# CUL7 (Cullin-7), Homo sapiens [Q14999] (entries 1 to 161 of 322)

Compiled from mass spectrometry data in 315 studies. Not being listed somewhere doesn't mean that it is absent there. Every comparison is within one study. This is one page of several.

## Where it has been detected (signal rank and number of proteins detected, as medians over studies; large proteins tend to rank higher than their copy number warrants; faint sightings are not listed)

lymphoma cell lines	no. 700 of 9100 (1 study)
LM2 cells	no. 1200 of 7400 (1 study)
kidney organoids	no. 1000 of 4200 (1 study)
mesangial cells	no. 1400 of 6800 (1 study)
HFFF-TERT fibroblasts (Homo sapiens with human cytomegalovirus)	no. 1400 of 5800 (1 study)
granulosa cells	no. 1300 of 4600 (3 studies, 1300 to 2300)
MDA-MB-468 cells	no. 2000 of 11000 (1 study)
mesenchymal stem cells	no. 1800 of 6900 (2 studies, 1500 to 2000)
D283 Med cells	no. 2100 of 9600 (1 study)
kidney tubular epithelial cells	no. 2100 of 9200 (1 study)
1BR3-hTERT cells	no. 2100 of 7400 (1 study)
lentoid bodies	no. 2200 of 8700 (1 study)
cultured adipocytes	no. 1900 of 6000 (1 study)
NCI-H1568 cells	no. 2200 of 7200 (1 study)
midbrain organoids	no. 2100 of 6300 (1 study)
retinal pigment epithelium	no. 2300 of 7100 (1 study)
skeletal muscle fibers	no. 1500 of 2800 (2 studies, 1400 to 1700)
iPSC-derived myoblasts	no. 2300 of 5700 (1 study)
soleus muscle	no. 2400 of 5800 (1 study)
myotubes	no. 2200 of 4800 (1 study)
RCC4 cells	no. 2500 of 6300 (1 study)
1321N1 cells	no. 3300 of 11000 (1 study)
BT-20 cells	no. 2900 of 8100 (1 study)
ARPE-19 cells	no. 2900 of 8300 (1 study)
Tig120 fibroblasts	no. 1900 of 3500 (1 study)
Ishikawa cells	no. 2700 of 6800 (1 study)
NCI-H838 cells	no. 1900 of 3100 (1 study)
valve interstitial cells	no. 2900 of 7600 (1 study)
cancer cell lines	no. 2900 of 7300 (1 study)
iPSC-derived astrocytes (Homo sapiens with JC polyomavirus)	no. 2900 of 7600 (1 study)
bone marrow mesenchymal stem cells	no. 2900 of 7100 (1 study)
hTERT RPE-1 cells	no. 3000 of 7800 (2 studies, 2400 to 3600)
osteoblasts	no. 2900 of 7100 (1 study)
hepatic stellate cells	no. 2800 of 6400 (1 study)
HT-1080 cells	no. 3200 of 8200 (3 studies, 2300 to 3800)
SK-OV-3 cells	no. 2400 of 4800 (1 study)
skin tumor	no. 2800 of 6500 (1 study)
iPSC-derived cardiomyocytes	no. 3300 of 8800 (2 studies, 3000 to 3500)
DAOY cells	no. 3000 of 7000 (1 study)
sperm	no. 2500 of 5000 (1 study)
Flp-In T-REx 293 cells	no. 3300 of 8300 (1 study)
brain organoids (Homo sapiens with Oropouche virus)	no. 2600 of 5200 (1 study)
SK-MEL-28 cells	no. 3800 of 11000 (1 study)
GSC456 glioblastoma stem cells	no. 3100 of 7000 (1 study)
SW480 cells	no. 3400 of 8500 (3 studies, 2200 to 5600)
TIG-3 cells	no. 3000 of 6700 (1 study)
PANC-1 cells	no. 3400 of 8400 (3 studies, 1100 to 3900)
articular chondrocytes	no. 3200 of 7200 (1 study)
Caco-2 cells	no. 2800 of 5200 (1 study)
teratoma	no. 2300 of 3400 (1 study)
HFF-1 cells	no. 3300 of 7200 (2 studies, 3200 to 3400)
PC-3 cells	no. 3300 of 6900 (3 studies, 1900 to 3900)
keratinocytes	no. 2400 of 3800 (1 study)
A673 cells	no. 3200 of 6300 (1 study)
MIA PaCa-2 cells	no. 3100 of 6100 (3 studies, 2800 to 3200)
left ventricle	no. 3300 of 6700 (2 studies, 1800 to 4800)
HCT116 cells	no. 3800 of 9000 (3 studies, 3800 to 3900)
MCF-7 cells	no. 3300 of 6400 (11 studies, middle half 2900 to 4200)
kidney tubules	no. 2900 of 5000 (1 study)
A-498 cells	no. 3500 of 7400 (1 study)
osteosarcoma cells	no. 3500 of 7100 (1 study)
iPSC-derived neural cells	no. 3800 of 8300 (1 study)
giant cell tumor of bone cells	no. 3500 of 7000 (1 study)
diffuse intrinsic pontine glioma cells	no. 2600 of 3800 (1 study)
neural stem cells	no. 3900 of 8400 (2 studies, 2900 to 4900)
HAP1 cells	no. 3900 of 8600 (3 studies, 3800 to 6000)
skin fibroblasts	no. 3400 of 6500 (2 studies, 2300 to 4600)
HepG2 cells	no. 3600 of 7200 (15 studies, middle half 2900 to 3900)
cardiac organoids	no. 3100 of 5200 (2 studies, 2600 to 3700)
pancreatic islets	no. 3600 of 6900 (1 study)
breast tumor	no. 3500 of 6700 (1 study)
SCC13 cells	no. 2900 of 4400 (1 study)
Hs 578T cells	no. 3300 of 5600 (2 studies, 3100 to 3500)
liver sinusoidal endothelial cells	no. 3600 of 6800 (1 study)
MFM223 and MDA-MB-231 cells	no. 3600 of 6900 (1 study)
MCF7 and T47D cells	no. 3800 of 7400 (1 study)
iPSC-derived cardioids	no. 3000 of 4600 (1 study)
stem cell-derived islets	no. 3000 of 4700 (1 study)
HFFF2 cells	no. 3600 of 6700 (1 study)
MDA-MB-231 cells	no. 3600 of 6500 (10 studies, middle half 1900 to 3900)
testis	no. 3400 of 5700 (1 study)
iPSC-derived cardiac cells	no. 3700 of 6800 (1 study)
glioblastoma cells	no. 4200 of 8700 (2 studies, 3300 to 5000)
induced neurons	no. 4000 of 7800 (2 studies, 2200 to 5700)
OVCAR-3 cells	no. 4200 of 8700 (2 studies, 3300 to 5100)
ovarian tumor	no. 3800 of 7300 (3 studies, 3500 to 4700)
blastocyst	no. 3400 of 5800 (1 study)
induced hepatocytes	no. 3400 of 5900 (1 study)
iPSC-derived astrocytes	no. 3700 of 6900 (3 studies, 550 to 4000)
liver spheroids	no. 3500 of 5900 (1 study)
A375 cells	no. 3800 of 7200 (4 studies, 2100 to 4400)
synovial membrane	no. 3800 of 7000 (1 study)
Panc 10.05 cells	no. 3400 of 5500 (1 study)
differentiated neural progenitor cells	no. 3600 of 5900 (1 study)
K562 cells	no. 4100 of 7700 (6 studies, 2700 to 4500)
VCaP cells	no. 3900 of 7100 (1 study)
dermal fibroblasts	no. 3600 of 5900 (5 studies, 1700 to 4400)
BT-474 cells	no. 4200 of 8000 (2 studies, 3500 to 4900)
cultured cancer cells	no. 4300 of 8300 (1 study)
adrenal gland	no. 3900 of 6900 (2 studies, 3600 to 4200)
iPSC-derived midbrain progenitor cells	no. 3800 of 6700 (1 study)
HEK293 Flp-In cells	no. 4300 of 8400 (1 study)
TT cells	no. 4200 of 8100 (1 study)
BJ-5ta cells	no. 3800 of 6400 (1 study)
Huh7 cells	no. 4200 of 7600 (5 studies, 3400 to 5000)
GAMG cells	no. 4000 of 7000 (2 studies, 3600 to 4400)
cancer-associated fibroblasts	no. 3900 of 6700 (2 studies, 3600 to 4200)
HEK293 cells	no. 4200 of 7400 (16 studies, middle half 3100 to 4700)
mammary xenograft tumor (Homo sapiens with Mus musculus)	no. 4400 of 8100 (1 study)
SCaBER cells	no. 3600 of 5400 (1 study)
MD55A3 cells	no. 4300 of 7700 (1 study)
A2780 cells	no. 4200 of 7600 (2 studies, 3900 to 4600)
SaOS-2 cells	no. 4100 of 7000 (1 study)
pancreatic stroma	no. 3600 of 5300 (1 study)
Huh7 cells (Homo sapiens with MERS coronavirus)	no. 4100 of 6900 (1 study)
KBM-7 cells	no. 4300 of 7500 (1 study)
H441 cells	no. 4400 of 7700 (2 studies, 4100 to 4600)
U2OS cells	no. 4200 of 7000 (6 studies, 2200 to 5200)
NB1 cells	no. 4500 of 8300 (2 studies, 4500 to 4600)
pancreatic tumor	no. 4500 of 8200 (2 studies, 3600 to 5500)
iPSC-derived neurons	no. 4500 of 8100 (3 studies, 4000 to 5300)
LS180 cells	no. 5200 of 11000 (1 study)
H1299 cells	no. 4400 of 7500 (2 studies, 3700 to 5000)
left atrium	no. 3700 of 5300 (1 study)
MV4-11 cells	no. 4600 of 8100 (2 studies, 4400 to 4700)
fibroblasts (Homo sapiens with human cytomegalovirus)	no. 4100 of 6600 (1 study)
proximal tubular epithelial cells	no. 4100 of 6400 (1 study)
SKOV3-IP1 cells	no. 4000 of 6300 (1 study)
kidney tubulointerstitium	no. 4200 of 6800 (1 study)
melanoma cells	no. 4400 of 7400 (1 study)
HUVEC	no. 4800 of 8900 (2 studies, 4100 to 5600)
HEK293T cells	no. 4600 of 7800 (9 studies, middle half 3900 to 5000)
hESC-derived organoids	no. 4400 of 7200 (1 study)
Ewing sarcoma xenograft tumors (Homo sapiens with Mus musculus)	no. 3900 of 5600 (1 study)
KYSE-270 cells	no. 4700 of 8300 (1 study)
iPSC-derived neuronal cells	no. 4500 of 7600 (1 study)
Calu-3 cells (Homo sapiens with Severe acute respiratory syndrome coronavirus 2)	no. 4500 of 7400 (1 study)
DU145 cells	no. 4000 of 6000 (1 study)
HFFF-TERT fibroblasts (Homo sapiens with Human betaherpesvirus 5)	no. 4300 of 7000 (2 studies, 3600 to 5100)
NCI-H2030 cells	no. 4100 of 6200 (1 study)
LPS141 cells	no. 4300 of 6600 (1 study)
293T cells	no. 4600 of 7600 (1 study)
exocrine pancreas	no. 4300 of 6700 (1 study)
IMR-90 cells	no. 4600 of 7500 (1 study)
293T cells (Homo sapiens with Severe acute respiratory syndrome coronavirus 2)	no. 4600 of 7600 (1 study)
foreskin fibroblasts	no. 4500 of 7200 (1 study)
thoracic aorta	no. 4400 of 6800 (1 study)
iPSC-derived endothelial cells	no. 4400 of 6700 (1 study)
fibroblasts (Homo sapiens with Murine respirovirus)	no. 4600 of 7300 (1 study)
prefrontal cortex	no. 4900 of 8500 (1 study)
tumor	no. 4200 of 6200 (1 study)
cerebral organoids	no. 4700 of 7500 (3 studies, 4200 to 4800)
OV81.2 cells	no. 4600 of 7200 (1 study)
MEL202 R625G-DEG cells	no. 4800 of 7900 (1 study)
T-REx-293 cells	no. 5100 of 8900 (1 study)
SU.86.86 cells	no. 4800 of 7900 (1 study)
glioma stem cells	no. 4500 of 7000 (1 study)
Merkel cell carcinoma xenograft tumor (Homo sapiens with Mus musculus)	no. 5600 of 11000 (1 study)
H460 cells	no. 4400 of 6500 (1 study)
embryonic stem cells	no. 5200 of 9300 (2 studies, 4400 to 6000)
SW1990 cells	no. 4600 of 7000 (1 study)